COMMD6, COMM domain-containing protein 6, Homo sapiens

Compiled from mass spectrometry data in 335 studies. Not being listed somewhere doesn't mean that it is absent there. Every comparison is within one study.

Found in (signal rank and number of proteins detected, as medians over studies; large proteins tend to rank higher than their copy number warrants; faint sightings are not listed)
2-cell embryo [no. 640 of 6100 (1 study)]
germinal vesicle oocytes [no. 660 of 6000 (1 study)]
iPSC-derived macrophages [no. 1100 of 6400 (2 studies, 720 to 1500)]
telencephalic organoids [no. 1400 of 5900 (1 study)]
blastocyst [no. 1600 of 5800 (1 study)]
soleus muscle [no. 1800 of 5800 (1 study)]
skeletal muscle fibers [no. 1400 of 3200 (1 study)]
leukemic stem/progenitor cells [no. 2200 of 7800 (1 study)]
MelJuSo cells [no. 2100 of 6700 (1 study)]
mobilized peripheral blood CD34+ cells [no. 2300 of 8300 (1 study)]
double-positive cells [no. 2000 of 5800 (1 study)]
HMEC-1 cells [no. 1600 of 3300 (1 study)]
oocytes [no. 1200 of 1900 (1 study)]
neurons [no. 2200 of 5800 (1 study)]
HL-60 cells [no. 2200 of 5400 (3 studies, 1300 to 2400)]
monocytes [no. 1900 of 3900 (1 study)]
coronary artery smooth muscle cells [no. 1900 of 4000 (1 study)]
iPSC-derived midbrain dopaminergic neurons [no. 2600 of 6800 (2 studies, 1400 to 3800)]
skin-derived mast cells [no. 2000 of 4100 (1 study)]
cerebral organoids [no. 2600 of 6800 (3 studies, 2300 to 4700)]
blood platelets [no. 2000 of 3700 (2 studies, 1700 to 2200)]
OPM-2 cells [no. 2900 of 8100 (1 study)]
Huh7 cells (Homo sapiens with Severe acute respiratory syndrome coronavirus 2) [no. 2100 of 4200 (1 study)]
bone marrow plasma cells [no. 1800 of 2800 (1 study)]
aortic valve [no. 2100 of 3800 (1 study)]
glioblastoma cells [no. 3100 of 8700 (2 studies, 2100 to 4100)]
neural progenitor cells [no. 2800 of 7300 (3 studies, 1700 to 4300)]
colorectal cancer organoids [no. 2700 of 6200 (1 study)]
low-grade serous ovarian carcinoma cell lines [no. 2500 of 5500 (1 study)]
VL-17A cells [no. 2700 of 6100 (1 study)]
TIG-3 cells [no. 2800 of 6700 (1 study)]
skin organoid epidermis [no. 2900 of 7100 (1 study)]
articular chondrocytes [no. 2900 of 7200 (1 study)]
monocyte-derived macrophages [no. 2600 of 5700 (2 studies, 2300 to 2900)]
monocyte-derived mature dendritic cells (Homo sapiens with Human alphaherpesvirus 1) [no. 2100 of 3900 (1 study)]
colorectal tumor [no. 3400 of 10000 (1 study)]
mature monocyte-derived dendritic cells (Homo sapiens with human herpesvirus 1) [no. 2100 of 3800 (1 study)]
A549 cells (Homo sapiens with Severe acute respiratory syndrome coronavirus 2) [no. 2700 of 6000 (2 studies, 2400 to 3000)]
gingival fibroblasts (Homo sapiens with Human alphaherpesvirus 1) [no. 2500 of 5200 (1 study)]
motor cortex [no. 2000 of 3000 (1 study)]
SK-OV-3 cells [no. 1900 of 2900 (2 studies, 500 to 3400)]
lymphoma cell lines [no. 3500 of 9100 (1 study)]
AMO-1 cells [no. 2600 of 5300 (1 study)]
mature monocyte-derived dendritic cells (Homo sapiens with human herpesvirus 2) [no. 2300 of 3800 (1 study)]
synovial fibroblasts [no. 2400 of 4100 (2 studies, 1400 to 3400)]
endothelial colony forming cells [no. 3400 of 8300 (1 study)]
U251 cells [no. 3000 of 6600 (2 studies, 2600 to 3500)]
skin fibroblasts [no. 2500 of 4500 (3 studies, 1700 to 2600)]
teratoma [no. 2200 of 3400 (1 study)]
cholangiocytes [no. 3200 of 7500 (1 study)]
KGN cells [no. 2400 of 4200 (2 studies, 2000 to 2900)]
BJ-5ta cells [no. 3000 of 6400 (1 study)]
LX-2 cells [no. 3200 of 7300 (2 studies, 2600 to 3800)]
dermal fibroblasts [no. 2900 of 5800 (5 studies, 2500 to 3800)]
coronary artery endothelial cells [no. 2600 of 4800 (1 study)]
breast [no. 3300 of 7300 (1 study)]
OMM2.5 cells [no. 2200 of 3400 (1 study)]
pluripotent stem cells [no. 2900 of 5600 (1 study)]
trophoblast stem cells [no. 2800 of 5200 (2 studies)]
iPSC-derived dopaminergic neurons [no. 3700 of 8800 (1 study)]
T cells [no. 2500 of 4200 (2 studies, 1700 to 3400)]
U2OS cells [no. 3200 of 6700 (9 studies, middle half 3000 to 4600)]
BeWo b30 cells [no. 2300 of 3400 (1 study)]
lung [no. 3600 of 8300 (2 studies, 3400 to 3800)]
SK-N-BE(2) cells [no. 3400 of 7600 (1 study)]
mesangial cells [no. 3300 of 6800 (1 study)]
U937 cells [no. 2900 of 5400 (4 studies, 1500 to 4900)]
melanoma cells [no. 3400 of 7400 (1 study)]
HFFF-TERT fibroblasts (Homo sapiens with human cytomegalovirus) [no. 3000 of 5800 (1 study)]
AML cells [no. 3100 of 5800 (2 studies, 2500 to 3600)]
hTERT RPE-1 cells [no. 3600 of 7800 (2 studies, 3200 to 3900)]
HMy2.C1R cells [no. 3500 of 7700 (1 study)]
iPSC-derived astrocytes (Homo sapiens with JC polyomavirus) [no. 3500 of 7600 (1 study)]
SK-N-BE(2)-C cells [no. 2800 of 4700 (1 study)]
MM.1S cells [no. 3400 of 6800 (5 studies, 2500 to 4400)]
LP-1 cells [no. 3700 of 8100 (1 study)]
SNU-C5 cells (Homo sapiens with Escherichia coli) [no. 3900 of 9100 (1 study)]
AC16 cells (Homo sapiens with Severe acute respiratory syndrome coronavirus 2) [no. 2700 of 4400 (1 study)]
OCI-Ly1 cells [no. 3600 of 7900 (1 study)]
DLD-1 cells [no. 3900 of 9300 (2 studies, 3000 to 4900)]
LPS141 cells [no. 3300 of 6600 (1 study)]
SaOS-2 cells [no. 3000 of 5400 (2 studies, 2100 to 3900)]
LNCaP cells [no. 3900 of 8800 (1 study)]
retinal pigment epithelium [no. 3500 of 7100 (1 study)]
RC-K8 cells [no. 3700 of 7800 (1 study)]
KMS-34 cells [no. 2800 of 4700 (1 study)]
HEK293T cells [no. 3500 of 7100 (10 studies, middle half 2500 to 4100)]
MD55A3 cells [no. 3600 of 7700 (1 study)]
SNU-C5 cells [no. 3700 of 8000 (1 study)]
aortic endothelial cells [no. 3300 of 6100 (2 studies, 2500 to 4000)]
colon organoids [no. 3600 of 7500 (1 study)]
MIA PaCa-2 cells [no. 3300 of 6100 (2 studies, 2800 to 3700)]
colon cancer cells [no. 3300 of 6100 (1 study)]
renal proximal tubular epithelial cells [no. 3600 of 7500 (1 study)]
fibroblasts [no. 3200 of 5700 (2 studies, 2300 to 4100)]
K562 cells [no. 3000 of 5000 (4 studies, 1700 to 5300)]
A549 cells [no. 3700 of 7700 (12 studies, middle half 3500 to 4200)]
NCI-H2030 cells [no. 3300 of 6200 (1 study)]
MRC-5 cells [no. 2900 of 4700 (2 studies, 2000 to 3900)]
PC-3 cells [no. 4000 of 9000 (1 study)]
blood outgrowth endothelial cells [no. 3900 of 8300 (1 study)]
HEK293 Flp-In cells [no. 3900 of 8400 (1 study)]
renal proximal tubular epithelial cells (Homo sapiens with BK polyomavirus) [no. 3700 of 7500 (1 study)]
MCF-7 cells [no. 3400 of 6100 (10 studies, middle half 3000 to 4300)]
QBI-293 cells [no. 3600 of 7000 (1 study)]
foreskin fibroblasts [no. 3000 of 4800 (1 study)]
RPMI 8226 cells [no. 3000 of 4900 (1 study)]
Panc-1 cells [no. 3500 of 6600 (5 studies, 2400 to 4700)]
1321N1 cells [no. 4500 of 11000 (1 study)]
AsPC-1 cells [no. 3500 of 6700 (1 study)]
cultured breast cell line [no. 3600 of 6900 (1 study)]
monocyte-derived mature dendritic cells (Homo sapiens with Human alphaherpesvirus 2) [no. 2700 of 3900 (1 study)]
high-grade glioma [no. 2900 of 4600 (1 study)]
peripheral blood leukocytes [no. 2800 of 4100 (1 study)]
umbilical vein endothelial cells [no. 3300 of 5900 (3 studies, 3300 to 4600)]
dermal microvascular endothelial cells [no. 3500 of 6500 (1 study)]
brain endothelial cells [no. 4100 of 8500 (1 study)]
U1 cells (Homo sapiens with Human immunodeficiency virus 1) [no. 3500 of 6400 (1 study)]
interventricular septum [no. 3200 of 5400 (1 study)]
A2780 cells [no. 3800 of 7600 (2 studies, 3100 to 4500)]
A375 cells [no. 3900 of 8000 (5 studies, 1100 to 5700)]
cardiac endothelial cells [no. 4100 of 8400 (1 study)]
LM2 cells [no. 3800 of 7400 (1 study)]
HT-1080 cells [no. 3700 of 6900 (2 studies, 3100 to 4300)]
liver endothelial cells [no. 4100 of 8400 (1 study)]
fibroblasts (Homo sapiens with human cytomegalovirus) [no. 3600 of 6600 (1 study)]
left ventricle [no. 3700 of 6700 (2 studies, 2600 to 4700)]
kidney endothelial cells [no. 4100 of 8500 (1 study)]
bone marrow mesenchymal stromal cells [no. 3400 of 5800 (1 study)]
HK-2 cells (Homo sapiens with Severe acute respiratory syndrome coronavirus 2) [no. 3000 of 4300 (1 study)]
Jurkat cells [no. 3700 of 6700 (10 studies, middle half 2600 to 4300)]
Panc 10.05 cells [no. 3400 of 5500 (1 study)]
SUM159PT cells [no. 3600 of 6400 (1 study)]
iPSC-derived microglia [no. 3700 of 6500 (3 studies, 1100 to 4600)]
1BR3-hTERT cells [no. 3900 of 7400 (1 study)]
A549 cells (Homo sapiens with Simian adenovirus Y25 with Severe acute respiratory syndrome coronavirus 2) [no. 3700 of 6400 (1 study)]
T2 cells [no. 3100 of 4700 (1 study)]
CD4+CCR6+ T cells [no. 3300 of 5000 (1 study)]
lung endothelial cells [no. 4300 of 8500 (1 study)]
kidney tubular epithelial cells [no. 4400 of 9200 (1 study)]
urothelial cells (Homo sapiens with BK polyomavirus) [no. 4000 of 7500 (1 study)]
HT-29 cells [no. 4000 of 7500 (1 study)]
urothelial cells [no. 4000 of 7500 (1 study)]
PSN1 cells [no. 4400 of 8900 (1 study)]
MEL202 R625G-DEG cells [no. 4100 of 7900 (1 study)]
mammary xenograft tumor (Homo sapiens with Mus musculus) [no. 4200 of 8100 (1 study)]
MOLM-13 cells [no. 3800 of 6600 (2 studies, 1200 to 6400)]
EBC-1 cells [no. 4000 of 7100 (1 study)]
mesenchymal stem cells [no. 4100 of 7500 (1 study)]
neutrophils [no. 3300 of 5000 (1 study)]
MOLT-4 cells [no. 3500 of 5600 (2 studies, 3100 to 4000)]
SW1990 cells [no. 4000 of 7000 (1 study)]
jejunal mucosa [no. 3800 of 6400 (1 study)]
cortical organoids [no. 3300 of 4900 (1 study)]
A549-hACE2 cells [no. 3900 of 6700 (1 study)]
jejunal enteroids [no. 3900 of 6700 (1 study)]
HFFF-TERT fibroblasts (Homo sapiens with Human betaherpesvirus 5) [no. 4000 of 7000 (2 studies, 3800 to 4200)]
A-498 cells [no. 4100 of 7400 (1 study)]
A549-hACE2 cells (Homo sapiens with Severe acute respiratory syndrome coronavirus 2) [no. 3900 of 6700 (1 study)]
Flp-In 293 cells [no. 4200 of 7700 (1 study)]
HUVEC [no. 4400 of 8500 (3 studies, 3600 to 5900)]
NALM-6 cells [no. 4300 of 8100 (1 study)]
jejunal enterocytes [no. 3800 of 6200 (1 study)]
WM239A cells [no. 4100 of 7200 (1 study)]
HAP1 cells [no. 4300 of 8100 (2 studies, 4100 to 4500)]
HUVEC-CS cells [no. 3700 of 5900 (1 study)]
AGS cells [no. 3500 of 5300 (3 studies, 3100 to 3700)]
lung adenocarcinoma cells [no. 4100 of 7100 (2 studies, 3600 to 4700)]
iPSC-derived midbrain progenitor cells [no. 4000 of 6700 (1 study)]
cardiac organoids [no. 4000 of 6600 (1 study)]
iPSC-derived cardiomyocytes [no. 3900 of 6400 (4 studies, 3000 to 4500)]
MV4-11 cells [no. 4200 of 7400 (3 studies, 2700 to 4800)]
Ewing sarcoma xenograft tumors (Homo sapiens with Mus musculus) [no. 3700 of 5600 (1 study)]
kidney cortex [no. 3900 of 6200 (1 study)]
HaCaT cells (Homo sapiens with Human alphaherpesvirus 1) [no. 4000 of 6600 (1 study)]
HEL cells [no. 3700 of 5500 (1 study)]
HCT116 cells [no. 4400 of 8100 (8 studies, middle half 3700 to 5400)]
A431 cells [no. 3900 of 6200 (2 studies, 2500 to 5200)]
MEG-01 cells [no. 4300 of 7400 (1 study)]
Caco-2 cells (Homo sapiens with Severe acute respiratory syndrome coronavirus 2) [no. 3600 of 5200 (1 study)]
pelvis [no. 3700 of 5400 (1 study)]
TEX cells [no. 4100 of 6800 (1 study)]
Hs 578T cells [no. 3800 of 5800 (1 study)]
A375R cells [no. 3700 of 5600 (1 study)]
pancreatic neuroendocrine neoplasm [no. 4200 of 7000 (1 study)]
HEK293 cells [no. 4500 of 8000 (10 studies, middle half 3700 to 4700)]
EA.hy926 cells [no. 4500 of 7900 (2 studies, 3900 to 5000)]
Ewing sarcoma cells [no. 4300 of 7300 (1 study)]
THP-1 cells [no. 4000 of 6100 (5 studies, 1400 to 4500)]
HMC3 cells [no. 4500 of 8100 (2 studies, 3800 to 5200)]
MRC-5 cells (Homo sapiens with Simian adenovirus Y25 with Severe acute respiratory syndrome coronavirus 2) [no. 3900 of 5900 (1 study)]
HepG2 cells [no. 4600 of 8200 (5 studies, 3600 to 6300)]
SW620 cells [no. 4500 of 7900 (1 study)]
MCF7 and T47D cells [no. 4400 of 7400 (1 study)]
embryonic stem cells [no. 4800 of 9000 (3 studies, 3900 to 5600)]
iPSC-derived neuronal cells [no. 4500 of 7600 (1 study)]
induced pluripotent stem cells [no. 4800 of 8700 (4 studies, 3900 to 5500)]
peripheral blood mononuclear cells [no. 4000 of 5900 (1 study)]
BT-474 cells [no. 4700 of 8000 (2 studies, 3200 to 6100)]
Huh7 cells [no. 4700 of 8200 (5 studies, 3600 to 5800)]
MDA-MB-231 cells [no. 4600 of 7700 (7 studies, 2500 to 6300)]
cancer cell lines [no. 4500 of 7300 (1 study)]
medulloblastoma [no. 4500 of 7200 (1 study)]
cervical squamous cell carcinoma cells [no. 4200 of 6300 (1 study)]
BT-20 cells [no. 4800 of 8100 (1 study)]
ARPE-19 cells [no. 4900 of 8300 (1 study)]
NCI-H660 cells [no. 5200 of 9500 (1 study)]
T-ALL cells [no. 4600 of 7500 (1 study)]
prefrontal cortex [no. 4900 of 8500 (1 study)]
white matter [no. 4400 of 6900 (1 study)]
HFFF2 cells [no. 4400 of 6700 (1 study)]
SK-MEL-2 cells [no. 4400 of 6600 (1 study)]
LS180 cells [no. 5600 of 11000 (1 study)]
MDA-MB-468 cells [no. 5600 of 11000 (1 study)]
RCC4 cells [no. 4400 of 6300 (1 study)]
SKOV3-IP1 cells [no. 4400 of 6300 (1 study)]
SK-MEL-147 cells [no. 4900 of 8000 (1 study)]
SW480 cells [no. 5100 of 8500 (3 studies, 3800 to 5600)]
iPSC-derived retinal pigment epithelium [no. 4800 of 7600 (1 study)]
ovarian tumor [no. 5000 of 8100 (2 studies, 4900 to 5100)]
JJN-3 cells [no. 5100 of 8400 (1 study)]
SH-SY5Y cells [no. 5400 of 9400 (5 studies, 4000 to 6400)]
head and neck squamous cell carcinoma tumor [no. 5400 of 9200 (1 study)]
iPSC-derived cardiac cells [no. 4700 of 6800 (1 study)]
Ramos cells [no. 4600 of 6600 (1 study)]
HFFF2 cells (Homo sapiens with Human betaherpesvirus 5) [no. 4700 of 6800 (1 study)]
SK-MEL-28 cells [no. 5900 of 11000 (1 study)]
BLM cells [no. 5000 of 7700 (1 study)]
prostate cancer cells [no. 5600 of 9600 (1 study)]
NCI-H929 cells [no. 5400 of 8500 (1 study)]
iPSC-derived neural cells [no. 5300 of 8300 (1 study)]
gastric cancer cell lines [no. 5000 of 7500 (1 study)]
HaCaT cells [no. 5200 of 8100 (2 studies, 3900 to 6500)]
embryoid bodies [no. 5800 of 9500 (1 study)]
lentoid bodies [no. 5700 of 8700 (1 study)]
NCI-H1975 cells [no. 5500 of 7900 (1 study)]
IMR-90 cells [no. 6200 of 8800 (1 study)]

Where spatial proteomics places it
cytosol [NCI-H1568 cells, A549 cells]
cytosol, including cytoskeleton [HCC827 cells]
mitochondrion (UniProt gives nucleus and cytoplasm) [iNeurons]
endoplasmic reticulum/sarcoplasmic reticulum (UniProt gives nucleus and cytoplasm) [iPSC-CMs]

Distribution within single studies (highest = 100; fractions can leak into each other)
haematopoietic and lymphoid cancer cell lines 100, autonomic ganglia cancer cell lines 84, kidney cancer cell lines 79, skin cancer cell lines 76, down to biliary tract cancer cell lines 31
foreskin fibroblasts 100, embryoid bodies 61, embryonic stem cells 50
foreskin fibroblasts 100, embryoid bodies 62, embryonic stem cells 55
COG-LL-356h cells 100, CCRF-SB cells 96, A3 cells 90, BE-13 cells 84, down to NALL-1 cells 44
HLE cells 100, SNU-387 cells 57, Huh7 cells 46, PH5CH hepatocytes 44, down to HuH-1 cells 6
MIA PaCa-2 cells 100, AsPC-1 cells 75, Panc 10.05 cells 69, PANC-1 cells 54, down to HPAC cells 1
HLE cells 100, PH5CM-LTb1 cells 81, PH5CH-LTm cells 74, SNU-387 cells 56, down to HuH-1 cells 6
NCI-H23 cells culture medium 100, NCI-H1975 cells culture medium 36, NCI-H1437 cells culture medium 33

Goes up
human Calu-3 cells | SARS-CoV-2 infection (24 h) vs mock | 1.4-fold (n=3)
10-week cortical organoids differentiated from human induced pluripotent stem cells vs human induced pluripotent stem cells (UCLiOO017-A-1 line) | cortical organoids (BrainPhys medium) vs undifferentiated iPSCs | quantified only in BrainPhys organoid (n=3)
human HEK293T cells | chronic heat stress 39 °C for 4 days vs 37 °C, Hsp90α knockout | 1.8-fold (n=3)
proliferative early-passage human IMR90 lung fibroblasts | Inflachromene (5 days) vs untreated | 2-fold (n=3)
human induced pluripotent stem cells differentiated into keratinocytes in culture | day 17 of differentiation vs day 0 | 1.6-fold (n=5)
human MCF-7 breast cancer cells | FGF2 (24 h) vs control | quantified only in FGF2 24 h (n=3)
human MCF-7 breast cancer cells | FGF4 (24 h) vs control | quantified only in FGF4 24 h (n=3)
WHO grade I meningioma tumour tissue from patients | formalin-fixed paraffin-embedded vs fresh frozen preservation | 1.7-fold (n=8)
in vitro differentiated human SGBS adipocytes | 10 µM TBBPS vs DMSO (8 days) | 2-fold (n=4)
human pluripotent stem cells differentiating into cerebral organoids | 8 days vs 0 min of differentiation | 1.4-fold (n=4)
human naive pluripotent stem cells differentiated in 2D culture toward trophectoderm | 2% DMSO vs N2B27 medium without DMSO | 1.7-fold

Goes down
purified blood neutrophil granulocytes from humans | chronic granulomatous disease vs healthy | 1.6-fold (n=5)
human gingival fibroblasts cultured in vitro | HSV-1 infection 36 h vs 0 h | 2.6-fold (n=3)
human HEK293T cells | NDUFB10 knockout vs wild type | 1.5-fold (n=3)
human HMC3 microglial cells | Torin2 (24 h) vs DMSO | 1.6-fold (n=3)
day-12 induced neurons derived from human H9 embryonic stem cells | ATG12 knockout vs wild type | 1.4-fold (n=3)
human induced pluripotent stem cells 201B7 vs human dermal fibroblasts HDF1388 in culture | iPSC 201B7 vs parental dermal fibroblasts | 1.9-fold (n=3)
human KOLF2.1J iPSCs differentiated into neurons in culture | day 7 of neuronal differentiation vs undifferentiated iPSCs | 2.2-fold (n=5)
human KOLF2.1J iPSCs differentiated into neurons in culture | day 21 of neuronal differentiation vs undifferentiated iPSCs | 2-fold (n=5)
human KOLF2.1J iPSCs differentiated into neurons in culture | day 28 of neuronal differentiation vs undifferentiated iPSCs | 2.1-fold (n=5)
human Ff-I01 iPSCs differentiated into hepatocyte-like cells in 2D culture | day 7 of differentiation vs day 0 iPSCs | 1.5-fold (n=3)
human Ff-I01 iPSCs differentiated into hepatocyte-like cells in 2D culture | day 17 of differentiation vs day 0 iPSCs | 2.4-fold (n=2)
human LX2 hepatic stellate cells | A-83-01 vs no inhibitor, both with TGFb | 1.6-fold (n=3)
human MCF-7 breast cancer cells FACS-sorted from 3D spheroids | co-culture with neural progenitor cells vs spheroids alone | 1.5-fold (n=4)
human MDA-MB-231 breast cancer cells | palbociclib (7 days) vs DMSO, serum-free medium for the last 24 h | 1.8-fold (n=3)
human MIA PaCa-2 pancreatic cancer cells | JPH203 vs untreated | 1.3-fold (n=3)
human MOLM-14 acute myeloid leukemia cells | 100 nM crenolanib vs DMSO control | 1.4-fold (n=3)
in vitro polarized macrophages derived from blood monocytes of healthy donors | M1 polarization (LPS + IFN-gamma) vs M2 polarization (IL-4 + IL-13) | 2.2-fold (n=3)
conditioned medium of immortalized Duchenne muscular dystrophy human myotubes | TGFb1 (20 ng/ml, 5 h) vs untreated, both with control siRNA | 2.7-fold (n=3)
human SH-SY5Y neuroblastoma cells | retinoic acid in 10% FBS for 6 days vs undifferentiated | 1.8-fold (n=3)
human SH-SY5Y neuroblastoma cells | retinoic acid in 3% FBS for 6 days vs undifferentiated | 1.7-fold (n=3)
human SW620 colorectal adenocarcinoma cells vs human SW480 colorectal adenocarcinoma cells | SW620 vs SW480 cells | 1.6-fold (n=3)
human U251 glioblastoma cells under continuous temozolomide treatment | temozolomide for 6 days vs untreated | 2.6-fold (n=5)

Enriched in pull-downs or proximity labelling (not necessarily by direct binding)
APEX2 proximity-labelling streptavidin pull-downs from human U2OS Flp-In T-REx cells expressing mitochondria-anchored FRB-FIS1 | APEX2-ULK1 wild type vs APEX2 alone, both tethered to mitochondria | quantified only in ULK1 wild-type (n=3)

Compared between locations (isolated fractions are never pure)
Homo sapiens A549 cells | late vs early endosomes, infected without amphotericin B | 1.9-fold lower (n=3)
Homo sapiens CD4+ T cells | nucleus vs cytosol, resting cells | 4.7-fold lower (n=3)
Homo sapiens CD4+ T cells | membrane/organelle fraction vs cytosol, resting cells | 2.8-fold lower (n=3)
Homo sapiens | foreskin fibroblasts vs H9 embryonic stem cells | 2-fold higher (n=3)
Homo sapiens | foreskin fibroblasts vs HS980 embryonic stem cells | 1.7-fold higher (n=3)